## Cecal metabolites in conventionally colonized versus germ-free Swiss Webster mice

The cecal contents of adult male Swiss Webster mice carrying a normal, complex gut microbiota were compared with those of germ-free mice. Metabolites were measured by hydrophilic-interaction LC-MS in positive mode, with compounds assigned by retention time and mass against authentic standards. Germ-free mice lack all microbes, so compounds that differ can reflect microbial production, microbial consumption, or host responses to colonization.

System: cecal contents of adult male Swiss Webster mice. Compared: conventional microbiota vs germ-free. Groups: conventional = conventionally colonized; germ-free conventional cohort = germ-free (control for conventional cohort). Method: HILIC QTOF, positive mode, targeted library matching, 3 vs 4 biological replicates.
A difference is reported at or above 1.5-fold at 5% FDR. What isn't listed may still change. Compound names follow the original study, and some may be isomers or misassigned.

Of 82 compounds compared, 27 were higher and 25 lower in “conventional” than in “germ-free conventional cohort”.

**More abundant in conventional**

| Metabolite | Fold change | Replicates agreeing | q |
| --- | --- | --- | --- |
| Pipecolic acid | 140x | 3/3 | 2e-07 |
| Riboflavin | 70x | 3/3 | 0.0002 |
| N6-Isopentenyladenine | 54x | 3/3 | 0.007 |
| Hypoxanthine | 39x | 3/3 | 3e-05 |
| Lumichrome | 33x | 3/3 | 0.0001 |
| Melatonin | 22x | 3/3 | 0.0003 |
| Indoleacetic acid | 16x | 3/3 | 2e-06 |
| Histamine | 15x | 3/3 | 4e-05 |
| Deoxycarnitine | 13x | 3/3 | 5e-05 |
| N-Methyl-aspartic acid | 9.7x | 3/3 | 7e-06 |
| Citrulline | 9.6x | 3/3 | 6e-06 |
| MG 18:1 | 9.6x | 3/3 | 0.001 |
| N-Acetylserotonin | 9.1x | 3/3 | 2e-05 |
| 3-Hydroxybutyric acid | 8.7x | 3/3 | 4e-05 |
| Thiamine | 7.6x | 3/3 | 0.0006 |
| Phenylethanolamine | 7.1x | 3/3 | 0.0006 |
| 5-Hydroxyindole | 6x | 3/3 | 1e-05 |
| Putrescine | 5.4x | 3/3 | 0.002 |
| Ornithine | 4.1x | 3/3 | 5e-05 |
| 5-Valerolactone | 3.8x | 3/3 | 0.01 |
| Aspartic acid | 2.9x | 3/3 | 0.002 |
| Glutamic acid | 2.6x | 3/3 | 0.0007 |
| Cadaverine | 2.4x | 3/3 | 0.01 |
| N-Acetylputrescine | 2.3x | 3/3 | 0.005 |
| Lysine | 2.1x | 3/3 | 0.002 |
| Methionine | 2x | 3/3 | 0.03 |
| Alanine | 1.8x | 3/3 | 0.01 |

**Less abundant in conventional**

| Compound | Fold change | Replicates agreeing | q |
| --- | --- | --- | --- |
| Taurocholic acid | 100x | 3/3 | 1e-05 |
| Raffinose | 15x | 3/3 | 4e-05 |
| 4-Guanidinobutanoic acid | 13x | 3/3 | 3e-05 |
| Trimethylamine N-oxide | 13x | 3/3 | 0.002 |
| Glucosamine | 8.2x | 3/3 | 7e-06 |
| Glycerophosphocholine | 6.9x | 3/3 | 0.002 |
| Guanosine | 4.4x | 3/3 | 0.0007 |
| Cytidine | 4.3x | 3/3 | 0.002 |
| Deoxycytidine | 3.3x | 3/3 | 0.0001 |
| Hydroxyproline | 3.3x | 3/3 | 0.0003 |
| Imidazoleacetic acid | 3x | 3/3 | 0.005 |
| Creatine | 2.8x | 3/3 | 0.02 |
| Asparagine | 2.8x | 3/3 | 0.0005 |
| 5-Methoxyindole-3-acetic acid | 2.7x | 3/3 | 0.0007 |
| 1-Methylnicotinamide | 2.7x | 3/3 | 0.001 |
| Trigonelline | 2.6x | 3/3 | 0.002 |
| Betaine | 2.3x | 3/3 | 0.0004 |
| 5,6-Dihydrothymine | 2.3x | 3/3 | 0.02 |
| Threonine | 2.2x | 3/3 | 0.0008 |
| Cortisol | 2x | 3/3 | 0.02 |
| N6,N6,N6-Trimethyllysine | 1.9x | 3/3 | 0.006 |
| Glutamine | 1.8x | 3/3 | 0.002 |
| Pyroglutamic acid | 1.8x | 3/3 | 0.01 |
| Serine | 1.6x | 3/3 | 0.03 |
| Glycine | 1.5x | 3/3 | 0.02 |

Taurocholic acid falls about 100-fold, as expected when bacterial bile salt hydrolases remove the taurine from conjugated bile acids. Several microbial products rise, including pipecolic acid, indoleacetic acid and riboflavin. Conventional and germ-free animals are kept under different husbandry, so factors other than the microbes may contribute.